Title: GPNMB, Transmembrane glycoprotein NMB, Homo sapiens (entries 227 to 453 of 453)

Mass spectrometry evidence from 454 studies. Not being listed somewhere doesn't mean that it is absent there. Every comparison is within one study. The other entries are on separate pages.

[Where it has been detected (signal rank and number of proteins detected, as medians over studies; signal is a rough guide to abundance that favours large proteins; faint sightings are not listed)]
• hippocampus; rank 2600 of 4200 (1 study)
• endometrium; rank 2500 of 4000 (1 study)
• astrocytes; rank 2800 of 4800 (2 studies, 2600 to 3000)
• prostate; rank 2800 of 4700 (2 studies, 1300 to 4200)
• astrocytes (Homo sapiens with Severe acute respiratory syndrome coronavirus 2); rank 3000 of 5600 (1 study)
• medulloblastoma; rank 3500 of 7200 (1 study)
• pancreas; rank 3300 of 6400 (1 study)
• colorectal adenoma; rank 3000 of 5200 (2 studies, 2700 to 3300)
• astrocytes (Homo sapiens with Human immunodeficiency virus 1 with Severe acute respiratory syndrome coronavirus 2); rank 3100 of 5600 (1 study)
• DAOY cells; rank 3500 of 7000 (1 study)
• testis; rank 3200 of 5700 (1 study)
• fibroblasts (Homo sapiens with Human betaherpesvirus 5); rank 3600 of 6900 (1 study)
• 1BR3-hTERT cells; rank 3700 of 7400 (1 study)
• HLE-B3 cells; rank 3000 of 4600 (1 study)
• pericytes (Homo sapiens with Human immunodeficiency virus 1 with Severe acute respiratory syndrome coronavirus 2); rank 3500 of 6500 (1 study)
• naive pluripotent stem cells; rank 2900 of 4300 (1 study)
• T47D cells; rank 3700 of 6900 (1 study)
• HFFF-TERT fibroblasts (Homo sapiens with Human betaherpesvirus 5); rank 3800 of 7000 (2 studies, 3500 to 4100)
• midbrain organoids; rank 3700 of 6300 (1 study)
• HFFF-TERT fibroblasts (Homo sapiens with human cytomegalovirus); rank 3600 of 5800 (1 study)
• cerebral cortex; rank 3800 of 6200 (2 studies, 3700 to 3800)
• prefrontal cortex; rank 4500 of 8500 (1 study)
• BJ-5ta cells; rank 4000 of 6400 (1 study)
• kidney cortex; rank 3900 of 6200 (1 study)
• kidney tubular epithelial cells; rank 4900 of 9200 (1 study)
• kidney tubulointerstitium; rank 4400 of 6800 (1 study)
• HaCaT cells (Homo sapiens with Human alphaherpesvirus 1); rank 4000 of 5800 (1 study)
• renal proximal tubular epithelial cells (Homo sapiens with BK polyomavirus); rank 4300 of 6400 (1 study)
• LPS141 cells; rank 4800 of 8200 (1 study)
• renal proximal tubular epithelial cells; rank 4300 of 6400 (1 study)
• pancreatic islets; rank 4500 of 6900 (1 study)
• lentoid bodies; rank 5700 of 8700 (1 study)
• embryoid bodies; rank 6200 of 8900 (1 study)
• Huh7 cells; rank 7500 of 11000 (1 study)

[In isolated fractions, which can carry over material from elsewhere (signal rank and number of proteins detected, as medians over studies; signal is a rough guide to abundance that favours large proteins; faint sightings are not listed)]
• foreskin fibroblasts, cytoplasm; rank 8 of 5900 (1 study)
• ARPE-19 cells, late endosomes; rank 19 of 2400 (1 study)
• foreskin fibroblasts, nucleus; rank 44 of 4500 (1 study)
• engineered vascular tissue, soluble extract; rank 63 of 8100 (1 study)
• ARPE-19 cells, early endosomes; rank 57 of 2600 (1 study)
• engineered vascular tissue, ECM-enriched extract (guanidine); rank 100 of 7800 (1 study)
• skin, amyloid fibril extract; rank 64 of 1900 (1 study)
• metastatic melanoma tissue, extracellular vesicles; rank 190 of 6000 (1 study)
• monocyte-derived macrophages, culture medium; rank 86 of 930 (1 study)
• lung, extracellular vesicles; rank 130 of 1800 (1 study)
• lung, insoluble fraction; rank 110 of 1400 (1 study)
• vascular smooth muscle cells, extracellular vesicles; rank 200 of 3900 (1 study)
• adipocytes, mitochondria; rank 180 of 2000 (1 study)
• HFFF-TERT fibroblasts, cell surface; rank 180 of 1900 (2 studies)
• blood plasma, perchloric acid-soluble fraction; rank 120 of 660 (1 study)
• dermal fibroblasts, microfibrils; rank 78 of 270 (1 study)
• ARPE-19 cells, extracellular vesicles; rank 220 of 1700 (1 study)
• circulating angiogenic cells, culture medium; rank 180 of 1100 (1 study)
• glioblastoma cells, culture medium; rank 330 of 2300 (1 study)
• blood plasma, depleted of abundant proteins; rank 260 of 1300 (4 studies, 98 to 500)
• cerebrospinal fluid, bead-enriched fraction; rank 280 of 1500 (1 study)
• nasal epithelial cells, mucus; rank 480 of 4000 (1 study)
• hippocampus, lysis buffer extract; rank 530 of 4300 (1 study)
• THP-1 macrophages, culture medium; rank 290 of 1200 (1 study)
• blood serum, depleted of abundant proteins; rank 260 of 980 (2 studies, 250 to 280)
• adipose-derived mesenchymal stromal cells, culture medium; rank 550 of 3700 (2 studies, 250 to 860)
• 3D bone model, culture medium; rank 570 of 2300 (1 study)
• lung, soluble fraction; rank 610 of 2300 (1 study)
• fibroblasts, mitochondria; rank 690 of 2300 (1 study)
• virions (Human betaherpesvirus 5 with Homo sapiens); rank 750 of 2800 (1 study)
• U2OS cells, mitochondrial membranes; rank 980 of 3600 (1 study)
• HBEC34-KT cells, culture medium; rank 1200 of 5000 (1 study)
• ASC52telo cells, extracellular vesicles; rank 1100 of 3700 (1 study)
• bronchial epithelial cells, mucus; rank 1200 of 4000 (1 study)
• retinal pigment epithelium, mitochondria-enriched fraction; rank 1200 of 4100 (1 study)
• cerebral cortex, microvessels; rank 1800 of 6100 (1 study)
• fibroblasts, organelles; rank 2000 of 6700 (1 study)
• fibroblasts, organelles (Homo sapiens with Murine respirovirus); rank 2000 of 6700 (1 study)

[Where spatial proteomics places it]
• lysosome; MRC-5 cells, HFFF2 cells, SGBS adipocytes, SGBS preadipocytes

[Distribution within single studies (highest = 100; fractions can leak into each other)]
• skin cancer cell lines 100, central nervous system cancer cell lines 59, autonomic ganglia cancer cell lines 27, upper aerodigestive tract cancer cell lines 16, down to soft tissue cancer cell lines 5
• hCMEC/D3 cells plasma membrane 100, hCMEC/D3 cells crude membranes 80, HBMEC/ciB cells plasma membrane 13, HBMEC/ciB cells crude membranes 11
• SK-BR-3 cells 100, LCC2 cells 23, HCC70 cells 22, HCC1569 cells 21, down to HCC1954 cells 14
• MDA-MB-157 cells 100, HCC1419 cells 36, HCC38 cells 32, HCC1143 cells 32, down to MCF7 cells 16
• HCC1599 cells 100, HCC2157 cells 36, MDA-MB-468 cells 18, HCC1937 cells 18, down to MDA-MB-453 cells 13
• foreskin fibroblasts 100, induced pluripotent stem cells 5, embryoid bodies 5
• foreskin fibroblasts 100, embryoid bodies 7, embryonic stem cells 7
• foreskin fibroblasts 100, embryoid bodies 15, embryonic stem cells 7
• epidermis 100, stratum corneum 81, dermis 22, subcutis 7
• U-937 cells 100, THP-1 cells 34
• SK-MEL-3 cells 100, G-361 cells 30, SK-MEL-1 cells 22, SH-4 cells 9, down to A375 cells 4
• COG-LL-394h cells 100, PEER cells 21, ALL-PO cells 16, LC4-1 cells 15, down to HAL-01 cells 7
• foreskin fibroblasts 100, 2102Ep cells 29
• vertebra 100, skull 60, pelvis 36
• stromal vascular fraction 100, white adipose tissue 42
• SK-MEL-2 cells 100, LPS141 cells 14, BLM cells 10
• NCI-H1975 cells culture medium 100
• GIN31 cells 100, GIN8 cells 94
• GIN31 cells membranes 100, GIN8 cells membranes 87

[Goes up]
• 6 Gy irradiation (48 h) vs untreated, in PBRM1 knockout cells [human 1BR3-hTERT immortalized fibroblasts]: 1.9x (n=2)
• gefitinib (48 h) vs untreated, both with control siRNA [human A431 epidermoid carcinoma cells]: 2x (n=3)
• gefitinib (48 h) vs untreated, both with BCL6 siRNA [human A431 epidermoid carcinoma cells]: 1.6x (n=3)
• shRPL3 with RPL3L expression vs parental RPL3-expressing cells, both with doxycycline for 8 days [human AC16 cardiomyocyte cell line cells]: 2.3x (n=3)
• Alzheimer's disease vs age-matched controls [angular gyrus of human brain, sarkosyl-insoluble fraction]: 2.3x (n=44)
• 4 months after COVID-19 vs acute phase [serum from human adults depleted of abundant proteins]: 2.2x (n=16)
• hESC-macrophage engraftment vs no macrophages, day 3 [engineered cardiac microtissues from human embryonic stem cell-derived cardiomyocytes and fibroblasts]: 5.8x (n=7)
• hESC-macrophage engraftment vs no macrophages, day 14 [engineered cardiac microtissues from human embryonic stem cell-derived cardiomyocytes and fibroblasts]: 7.3x (n=9)
• Torin vs DMSO [cultured human cells (FamB set)]: 1.4x (n=4)
• Torin plus ATR inhibitor vs Torin alone [cultured human cells (FamB set)]: 3.6x (n=4)
• embryoid body differentiation vs undifferentiated stem cells [embryoid bodies differentiated from human HS980 embryonic stem cells vs human HS980 embryonic stem cells]: 2x (n=3)
• p53 signature vs FOXJ1-negative epithelium [laser-microdissected epithelial cells from human fallopian tube lesions and high-grade serous carcinoma]: 2x (n=5)
• alternative oxidase expression vs none, in COX6B1 knockout cells [human HEK293 cells]: 3.1x (n=3, technical repeats)
• AOX expression in COX6B1 knockout vs COX6B1 knockout [human HEK293 cells]: 2.1x (n=3)
• ATP5F1B knockout vs wild type [human HEK293 cells]: quantified only in ATP5F1B KO (n=3)
• SDHA knockout vs control [human HEK293 cells]: 2x (n=3)
• hypoxia (1% O2, 1 week) vs normoxia (21% O2) [human HEK293 wild-type cells]: 3.9x (n=3)
• HCMV infection (48 h) vs mock, in ZAP knockout cells [human HFF-1 foreskin fibroblasts]: 3x (n=4)
• elesclomol with CuCl2 vs vehicle (DMSO) [human HT-1080 fibrosarcoma cells]: 1.3x (n=3)
• RSL3 vs vehicle (DMSO) [human HT-1080 fibrosarcoma cells]: 2.3x (n=3)
• replicative senescent vs proliferative [NP-40-insoluble fraction of human IMR90 lung fibroblasts]: 5.4x (n=4)
• replicative senescent vs proliferative, both ATP-supplemented [NP-40-insoluble fraction of human IMR90 lung fibroblasts]: 6.7x (n=4)
• replicative senescent vs proliferative [NP-40-soluble fraction of human IMR90 lung fibroblasts]: 4.6x (n=4)
• replicative senescent vs proliferative, both ATP-supplemented [NP-40-soluble fraction of human IMR90 lung fibroblasts]: 5.7x (n=4)
• replicative senescent vs proliferative [total lysate of human IMR90 lung fibroblasts]: 3.6x (n=4)
• hydrogen peroxide (2 h, lysed 24 h later) vs untreated [proliferative early-passage human IMR90 lung fibroblasts]: 1.5x (n=3)
• replicative senescence vs proliferative cells [human IMR90 lung fibroblasts]: 2.9x (n=4)
• aneurysm tissue without thrombus vs control aorta [infrarenal abdominal aorta tissue from human adults]: 3x (n=5)
• iPSC-derived endothelial cells (day 21) vs undifferentiated iPSCs [human iPSC-derived endothelial cells vs human induced pluripotent stem cells]: 5x (n=3)
• chromophobe renal cell carcinoma tumour vs adjacent healthy kidney tissue [adjacent non-tumour kidney tissue from patients with chromophobe renal cell carcinoma]: 62x (n=10)
• differentiation day 1 (24 h) vs proliferating myoblasts (day -1) [immortalized human KM155C25 skeletal muscle satellite cells]: 3.3x (n=3)
• differentiation day 2 (48 h) vs proliferating myoblasts (day -1) [immortalized human KM155C25 skeletal muscle satellite cells]: 5.5x (n=3)
• differentiation day 3 (72 h) vs proliferating myoblasts (day -1) [immortalized human KM155C25 skeletal muscle satellite cells]: 3.6x (n=3)
• differentiation day 4 (96 h) vs proliferating myoblasts (day -1) [immortalized human KM155C25 skeletal muscle satellite cells]: 3.5x (n=3)
• lymphocyte-rich hepatocellular carcinoma vs adjacent normal tissue [formalin-fixed paraffin-embedded liver tissue from patients with hepatocellular carcinoma]: 2.1x (n=13)
• severe alcohol-related hepatitis vs healthy liver [RIPA-soluble protein fraction of human liver tissue]: 13x (n=11)
• severe alcohol-related hepatitis vs alcohol-related cirrhosis [RIPA-soluble protein fraction of human liver tissue]: 7.6x (n=12)
• M1 macrophages vs monocytes [monocyte-derived myeloid cells from healthy human blood donors vs monocytes from healthy human blood donors]: 61x (n=3)
• M2 macrophages vs monocytes [monocyte-derived myeloid cells from healthy human blood donors vs monocytes from healthy human blood donors]: 85x (n=3)
• CAF-induced MDSC vs immature dendritic cells [monocyte-derived myeloid cells from healthy human blood donors]: 2.7x (n=3)
• day 10 vs day 1 of differentiation, without IGF1 [primary human myotubes differentiated in culture from skeletal muscle myoblasts in serum-free medium]: 3.2x (n=4)
• day 10 vs day 1 of differentiation, with IGF1 [primary human myotubes differentiated in culture from skeletal muscle myoblasts in serum-free medium]: 8.2x (n=4)
• doxycycline-induced CDS2 knockout vs DMSO vehicle [human OMM2.5 uveal melanoma cells expressing Cas9 with a doxycycline-inducible CDS2 sgRNA]: 1.6x (n=3)
• RMC-7977 (168 h) vs DMSO [human PANC-1 pancreatic cancer cells]: quantified only in RASi 168 h (n=3)
• STAU1 knockdown vs control [human RD embryonal rhabdomyosarcoma cells]: 2x (n=3)
• RAB18 knockout vs wild type [human RPE1 cells]: 2.7x (n=3)
• TBC1D20 knockout vs wild type [human RPE1 cells]: 2x (n=3)
• palbociclib 6 days vs 2 days [human RPE1 cells arrested in G1 with palbociclib]: 1.7x (n=3)
• 10 µM TBBPA vs DMSO (8 days) [in vitro differentiated human SGBS adipocytes]: 1.7x (n=4)
• retinoic acid in 10% FBS for 6 days vs undifferentiated [human SH-SY5Y neuroblastoma cells]: 3.1x (n=3)
• differentiation for 10 days vs undifferentiated, wild type [human SH-SY5Y neuroblastoma cells]: 5.4x (n=3)
• cysteine-free medium vs complete medium (24 h) [human SKBR3 cells]: 1.9x (n=4)
• CDS2 knockout vs control sgRNA [human SK-MEL-2 melanoma cells]: 2.2x (n=4)
• primary ciliary dyskinesia vs cystic fibrosis before therapy [sputum of adults and adolescents]: 4.1x (n=29)
• elderly vs young [laser-microdissected substantia nigra of human post-mortem brain]: 12x (n=7)
• MZ1-resistant vs parental [human SUM159 breast cancer cells]: quantified only in MZ1-resistant (n=4)
• GPX1 shRNA knockdown vs non-targeting control shRNA [human T-5H-FC#1 myxoid liposarcoma model cells transduced with lentiviral shRNA, grown as adherent monolayer cultures]: 4.7x (n=3)
• early-onset Alzheimer's disease vs age-matched cognitively unimpaired younger controls [post-mortem middle temporal lobe grey matter from human donors]: 2.7x (n=11)
• late-onset Alzheimer's disease vs age-matched cognitively unimpaired older controls [post-mortem middle temporal lobe grey matter from human donors]: 2.4x (n=31)
• Sertoli cell only syndrome vs obstructive azoospermia with normal spermatogenesis [formalin-fixed paraffin-embedded testis biopsies from men with azoospermia]: 4.1x (n=9)
• PMA-differentiated M0 macrophages vs undifferentiated THP-1 monocytes [PMA-differentiated human THP-1 macrophages vs human THP-1 cells]: 65x (n=3)
• prostratin vs untreated [human U1 promonocytic cells latently infected with HIV-1]: 1.6x (n=3)
• DON vs untreated [human U1 promonocytic cells latently infected with HIV-1]: 1.3x (n=3)
• DON plus prostratin vs untreated [human U1 promonocytic cells latently infected with HIV-1]: 1.3x (n=3)
• 1 µM L41 (72 h) vs untreated [human U251 glioblastoma cells]: 1.8x (n=3)
• 10 µM L41 (72 h) vs untreated [human U251 glioblastoma cells]: 2.8x (n=3)

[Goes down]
• 22Rv1 prostate cancer cells vs benign RWPE-1 cells, both in MEM [human 22Rv1 prostate cancer cells vs human RWPE-1 benign prostate epithelial cells]: quantified only in RWPE-1 MEM (n=3)
• COVID-19 patients vs healthy controls [high-abundance-protein-depleted serum from adult humans]: 1.3x (n=7)
• CHIR99021 vs untreated [concentrated conditioned medium of human bone marrow-derived multipotent stromal cells cultured in serum-free medium]: 1.7x (n=4)
• IFN-gamma vs untreated [concentrated conditioned medium of human bone marrow-derived multipotent stromal cells cultured in serum-free medium]: 2.2x (n=4)
• adipogenic differentiation (14 days) vs undifferentiated [human bone marrow-derived mesenchymal stromal cells expanded in culture]: 2.4x (n=5)
• alpha variant SARS-CoV-2 (3 days) vs not infected [human Calu-3 lung adenocarcinoma cells]: 1.4x (n=3)
• ancestral SARS-CoV-2 (7 days) vs UV-inactivated ancestral virus [human Calu-3 lung adenocarcinoma cells]: 2.1x (n=3)
• ancestral SARS-CoV-2 (7 days) vs not infected [human Calu-3 lung adenocarcinoma cells]: 2x (n=3)
• alpha variant SARS-CoV-2 (7 days) vs not infected [human Calu-3 lung adenocarcinoma cells]: 2.4x (n=3)
• development group (neonates and infants) vs children and adults [brain microvessels isolated from post-mortem human cortex]: 8.4x (n=10)
• subarachnoid hemorrhage vs control [cerebrospinal fluid from human patients]: 2x (n=4)
• UVA irradiation (7 days) vs unirradiated [primary normal human epidermal keratinocytes (NHEK) expanded in culture]: 2x (n=3)
• serum-free substitute vs fetal bovine serum at seeding, 2 weeks culture [3D spheroids of primary human hepatocytes]: 9.1x (n=4)
• serum-free substitute vs fetal bovine serum at seeding, 3 weeks culture [3D spheroids of primary human hepatocytes]: 7.3x (n=4)
• vaccinia virus infection (18 h) vs mock [human HFFF-TERT fibroblasts, cell-surface glycoprotein enrichment]: 2.4x (n=2)
• iPSC 201B7 vs parental dermal fibroblasts [human induced pluripotent stem cells 201B7 vs human dermal fibroblasts HDF1388 in culture]: quantified only in Fibroblasts (n=3)
• lesional vs non-lesional skin of psoriasis patients [laser-microdissected inner epidermis (excluding stratum corneum) of human skin biopsies]: 3.7x (n=8)
• lesional psoriasis skin vs healthy control skin [laser-microdissected inner epidermis (excluding stratum corneum) of human skin biopsies]: 5.6x (n=8)
• chronic BRAF-inhibitor resistant vs parental, both DMSO-treated [human K029A melanoma cells]: 8.8x (n=3)
• HFrEF without right ventricular dysfunction vs non-failing donor hearts [left ventricular myocardium of human hearts]: 2.2x (n=10)
• HFrEF with right ventricular dysfunction vs non-failing donor hearts [left ventricular myocardium of human hearts]: 3x (n=10)
• LNCaP prostate cancer cells vs benign RWPE-1 cells, both in MEM [human LNCaP prostate cancer cells vs human RWPE-1 benign prostate epithelial cells]: quantified only in RWPE-1 MEM (n=3)
• CPYPP (10 µM, 24 h) vs untreated [human MDA-MB-435 cells]: 1.6x (n=2)
• M1 polarization (LPS + IFN-gamma) vs M2 polarization (IL-4 + IL-13) [in vitro polarized macrophages derived from blood monocytes of healthy donors]: 1.7x (n=3)
• IGF1 supplementation vs none, day 3 of differentiation [primary human myotubes differentiated in culture from skeletal muscle myoblasts in serum-free medium]: 1.8x (n=4)
• IGF1 supplementation vs none, day 5 of differentiation [primary human myotubes differentiated in culture from skeletal muscle myoblasts in serum-free medium]: 1.6x (n=4)
• PC3 prostate cancer cells vs benign RWPE-1 cells, both in MEM [human PC3 prostate cancer cells vs human RWPE-1 benign prostate epithelial cells]: quantified only in RWPE-1 MEM (n=3)
• 48 h after enzymatic dissociation vs undissociated monolayer [human induced pluripotent stem cell-derived retinal pigment epithelium monolayers]: 1.7x (n=3)
• palbociclib alone (enlarged) vs palbociclib plus Torin1 for 6 days [human RPE1 cells arrested in G1 with palbociclib]: 3x (n=3)
• enlarged cells vs contact-inhibited cells, both in palbociclib for 6 days [human RPE1 cells arrested in G1 with palbociclib]: 3.5x (n=3)
• rosiglitazone vs DMSO (8 days) [in vitro differentiated human SGBS adipocytes]: 2x (n=3)
• 10 µM TBBPS vs DMSO (8 days) [in vitro differentiated human SGBS adipocytes]: 1.6x (n=4)
• 10 µM TCBPS vs DMSO (8 days) [in vitro differentiated human SGBS adipocytes]: 1.6x (n=4)
• 2 days after wounding vs 1 day after wounding [full-thickness skin biopsies from leg wounds of healthy older adults]: 1.6x (n=14)
• 7 days after wounding vs 1 day after wounding [full-thickness skin biopsies from leg wounds of healthy older adults]: 1.9x (n=14)
• synovial sarcoma vs undifferentiated pleomorphic sarcoma [formalin-fixed paraffin-embedded soft tissue sarcoma tumours from patients]: 11x (n=8)
• periprosthetic joint infection vs non-infectious arthroplasty failure [sonicate fluid from arthroplasty components removed at revision surgery from people]: 3.3x (n=24)
• LPS + IFNγ (48 h) vs PBS control [PMA-differentiated human THP-1 macrophages]: 2.2x (n=4)
• M2-like polarization (IL-4 + IL-13) vs M0 macrophages [PMA-differentiated human THP-1 macrophages]: 1.6x (n=3)
• 10 µM ALGERNON (72 h) vs untreated [human U251 glioblastoma cells]: 1.7x (n=3)
• IFN-γ (24 h) vs untreated control at 24 h [human U-2 OS osteosarcoma cells]: 1.7x (n=3)
• recipients 1 year after transplantation vs donors before transplantation [urine of people in living kidney transplantation]: 2.2x (n=4)

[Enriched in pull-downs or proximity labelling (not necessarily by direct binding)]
• TMEM192-HA Lyso-IP of wild type cells vs cells without HA tag [anti-HA Lyso-IP from human ARPE19 cells]: 3.3x (n=4)
• LNA phosphorothioate SSO pull-down vs beads alone [streptavidin bead pull-downs from lysates of differentiated human KM571 muscle cells]: 4.4x (n=3)
• 2'MOE phosphorothioate SSO pull-down vs beads alone [streptavidin bead pull-downs from lysates of differentiated human KM571 muscle cells]: 4.1x (n=3)
• tcDNA phosphorothioate SSO pull-down vs beads alone [streptavidin bead pull-downs from lysates of differentiated human KM571 muscle cells]: 6.9x (n=3)
• tcDNA TSB-T3 pull-down vs beads alone [streptavidin bead pull-downs from lysates of differentiated human KM571 muscle cells]: 5.8x (n=3)
• TMEM192-3xHA vs TMEM192-2xFLAG IP, in TECPR2 mutant cells [lysosome immunoprecipitations from human 293T cells expressing tagged TMEM192]: quantified only in MUT HA LysoIP (n=4)
• 3D spheres enriched for cancer stem cells vs adherent 2D culture [primary high-grade serous ovarian cancer cells derived from patient ascites and cultured ex vivo]: 28x (n=10)
• HA-tagged wild-type ClC-5 pull-down vs control pull-down [anti-HA pull-downs from human renal proximal tubule epithelial cells with CLCN5 deleted]: 4.8x (n=3)

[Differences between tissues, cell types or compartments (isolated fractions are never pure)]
• embryonal carcinoma cells vs foreskin fibroblasts [Homo sapiens]: 3.2x lower (n=3)
• isolated cerebral vessels vs bulk cortical tissue [cortical brain tissue of healthy adult humans]: 3.7x higher (n=4)
• embryonic stem cells vs foreskin fibroblasts [Homo sapiens]: quantified only in Fibroblasts (n=3)
• fibroblastic foci vs IPF alveoli [laser-capture microdissected formalin-fixed lung tissue from humans]: 1.7x lower (n=12)
• fibroblasts vs iPSCs [Homo sapiens]: 21x higher (n=3)
• foreskin fibroblasts vs H9 embryonic stem cells [Homo sapiens]: 15x higher (n=3)
• foreskin fibroblasts vs HS980 embryonic stem cells [Homo sapiens]: 13x higher (n=3)
• nuclear vs cytoplasmic fraction, mock-infected [Homo sapiens foreskin fibroblasts]: 1.8x lower (n=3)
• HBMEC/ciB vs hCMEC/D3 plasma membrane [Homo sapiens plasma membrane]: 7.3x lower (n=3)
• islets vs exocrine tissue, non-pregnant [Homo sapiens]: 1.7x lower (n=6)
• skull vs vertebra [Homo sapiens]: 1.7x lower (n=15)
• subacromial bursa vs supraspinatus tendon [Homo sapiens]: 1.7x lower (n=7)
• fibroblast-like synoviocytes vs mesenchymal stromal cells [Homo sapiens]: 9.2x higher (n=5)
• whole adipose tissue vs stromal vascular fraction [Homo sapiens]: 2.4x lower (n=7)

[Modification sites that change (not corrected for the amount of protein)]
• K539 ubiquitylation (GlyGly on lysine) (Q14956): atrial fibrillation vs sinus rhythm [left atrial appendage tissue of patients undergoing cardiac valve surgery]: 1.9x higher (n=3)
• S542 phosphorylation (Q14956): 10% serum (10 min) vs untreated [human cardiac myocytes (HCM) in culture]: 2.4x lower (n=4)
• S542 phosphorylation (Q14956): DYRK1B-SFB overexpression (doxycycline, 36 h) vs DYRK1B control line [human RPE1 epithelial cells]: 7.6x higher (n=2)
• S542 phosphorylation (Q14956): DYRK1A(WT)-SFB overexpression vs parental [human RPE-1 retinal pigment epithelial cells]: 2x lower (n=4)
• S542 phosphorylation (Q14956): kinase-dead DYRK1A(K188R)-SFB vs wild-type DYRK1A-SFB overexpression [human RPE-1 retinal pigment epithelial cells]: 1.9x higher (n=4)